## Effect of the RNA G-quadruplex probe QUMA-1 on the stress granule proximity proteome of arsenate-stressed human U2OS cells

U2OS osteosarcoma cells expressing inducible G3BP1 fused to APEX peroxidase were treated with QUMA-1 or DMSO and then stressed with sodium arsenate. G3BP1 is a core scaffold of stress granules, the cytoplasmic RNA–protein condensates that form under stress. QUMA-1 binds RNA G-quadruplexes, guanine-rich folded RNA structures implicated in granule assembly, and is used to sequester them. Proteins near G3BP1 were biotinylated by APEX, pulled down with streptavidin and compared between the two treatments.

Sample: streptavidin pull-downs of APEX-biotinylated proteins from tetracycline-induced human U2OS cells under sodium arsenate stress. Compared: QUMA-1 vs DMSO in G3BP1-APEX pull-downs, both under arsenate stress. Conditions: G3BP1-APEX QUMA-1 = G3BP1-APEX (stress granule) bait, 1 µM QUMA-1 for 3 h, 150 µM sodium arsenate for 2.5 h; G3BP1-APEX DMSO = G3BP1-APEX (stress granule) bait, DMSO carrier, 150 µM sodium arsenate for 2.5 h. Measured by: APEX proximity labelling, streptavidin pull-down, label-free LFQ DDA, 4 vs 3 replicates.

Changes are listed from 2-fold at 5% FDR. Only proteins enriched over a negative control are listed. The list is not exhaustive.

Of 2652 proteins tested, 55 were higher and 5 lower in “G3BP1-APEX QUMA-1” than in “G3BP1-APEX DMSO”.

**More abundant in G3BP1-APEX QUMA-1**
* DLST Dihydrolipoyllysine-residue succinyltransferase component of 2-oxoglutarate dehydrogenase complex, mitochondrial  6.5×, q=0.002
* ARF1/ARF3 ADP-ribosylation factor 1  6.5×, q=0.0002
* PTDSS1 Phosphatidylserine synthase 1  6.4×, q=0.004
* TRIP13 Pachytene checkpoint protein 2 homolog  5.1×, q=0.0002
* ARF4 ADP-ribosylation factor 4  5×, q=0.0005
* ILF2 Interleukin enhancer-binding factor 2  4.1×, q=0.002
* CHUK Inhibitor of nuclear factor kappa-B kinase subunit alpha  4×, q=0.01
* CIAO1 Probable cytosolic iron-sulfur protein assembly protein CIAO1  4×, q=0.001
* PRMT1 Protein arginine N-methyltransferase 1  3.9×, q=0.0005
* RTRAF RNA transcription, translation and transport factor protein  3.7×, q=0.001
* SMPD4 Sphingomyelin phosphodiesterase 4  3.6×, q=0.008
* GSPT2 Eukaryotic peptide chain release factor GTP-binding subunit ERF3B  3.6×, q=0.0005
* C1QBP Complement component 1 Q subcomponent-binding protein, mitochondrial  3.4×, q=0.002
* PRDX6 Peroxiredoxin-6  3.4×, q=0.0002
* TXN Thioredoxin  3.3×, q=0.003
* EIF3M Eukaryotic translation initiation factor 3 subunit M  3.3×, q=0.02
* PMPCB Mitochondrial-processing peptidase subunit beta  3.1×, q=0.006
* CPNE3 Copine-3  3×, q=0.0002
* TUBA1C Tubulin alpha-1C chain  3×, q=0.007
* PAIP1 Polyadenylate-binding protein-interacting protein 1  2.9×, q=0.002
* SKP1 S-phase kinase-associated protein 1  2.9×, q=0.0008
* EIF3L Eukaryotic translation initiation factor 3 subunit L  2.8×, q=0.0008
* HNRNPH2 Heterogeneous nuclear ribonucleoprotein H2  2.8×, q=0.003
* NPM1 Nucleophosmin  2.8×, q=0.0002
* LTN1 E3 ubiquitin-protein ligase listerin  2.8×, q=0.005
* SEC61A1/SEC61A2 Protein transport protein Sec61 subunit alpha isoform 1  2.7×, q=0.001
* RNH1 Ribonuclease inhibitor  2.7×, q=0.001
* LSM14A Protein LSM14 homolog A  2.6×, q=0.003
* STAT6 Signal transducer and activator of transcription 6  2.6×, q=0.009
* LAS1L Ribosomal biogenesis protein LAS1L  2.5×, q=0.002
* HEATR6 HEAT repeat-containing protein 6  2.5×, q=0.006
* IPO7 Importin-7  2.5×, q=0.0006
* EIF4A1 Eukaryotic initiation factor 4A-I  2.5×, q=0.001
* XPO1 Exportin-1  2.4×, q=0.002
* PEF1 Peflin  2.4×, q=0.0006
* MMS19 MMS19 nucleotide excision repair protein homolog  2.4×, q=0.001
* PCBP2 Poly(rC)-binding protein 2  2.4×, q=0.0008
* IGF2BP3 Insulin-like growth factor 2 mRNA-binding protein 3  2.4×, q=0.007
* RIPK1 Receptor-interacting serine/threonine-protein kinase 1  2.3×, q=0.005
* SACS Sacsin  2.3×, q=0.007
* DHX57 Putative ATP-dependent RNA helicase DHX57  2.3×, q=0.002
* PRDX1 Peroxiredoxin-1  2.2×, q=0.0003
* BAG2 BAG family molecular chaperone regulator 2  2.2×, q=0.003
* RPL30 Large ribosomal subunit protein eL30  2.2×, q=0.003
* GNPDA1 Glucosamine-6-phosphate deaminase 1  2.1×, q=0.01
* NDUFA4 Cytochrome c oxidase subunit NDUFA4  2.1×, q=0.002
* CNOT7 CCR4-NOT transcription complex subunit 7  2.1×, q=0.002
* MIS18A Protein Mis18-alpha  2.1×, q=0.02
* EIF2S2 Eukaryotic translation initiation factor 2 subunit 2  2×, q=0.002
* PRKAG1 5'-AMP-activated protein kinase subunit gamma-1  2×, q=0.002

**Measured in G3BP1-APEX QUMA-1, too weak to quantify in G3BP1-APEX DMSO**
* PTGES3 Prostaglandin E synthase 3  4/4 replicates
* HAUS3 HAUS augmin-like complex subunit 3  4/4 replicates
* HM13 Signal peptide peptidase  4/4 replicates
* MAGEA10 Melanoma-associated antigen 10  4/4 replicates
* WDR19 WD repeat-containing protein 19  4/4 replicates

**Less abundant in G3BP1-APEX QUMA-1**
* RPL39P5/RPL39 Putative ribosomal protein eL39-like 5  4.5×, q=0.0008
* POLE3 DNA polymerase epsilon subunit 3  4.1×, q=0.002
* RBM38/RBM24 RNA-binding protein 38  2.8×, q=0.003
* LGALS8 Galectin-8  2.7×, q=0.01
* DPH2 2-(3-amino-3-carboxypropyl)histidine synthase subunit 2  2.2×, q=0.0009

Among proteins labelled more strongly near G3BP1 after QUMA-1 are the small GTPases ARF1/ARF3 and ARF4, translation initiation factor 3 subunits M and L, the decapping-associated LSM14A and the deadenylase subunit CNOT7, whereas RBM38 is lower. This comparison uses G3BP1-APEX labelling directly without subtracting the general cytoplasmic background, so part of a change could reflect broader cellular responses to QUMA-1 and not only altered granule composition.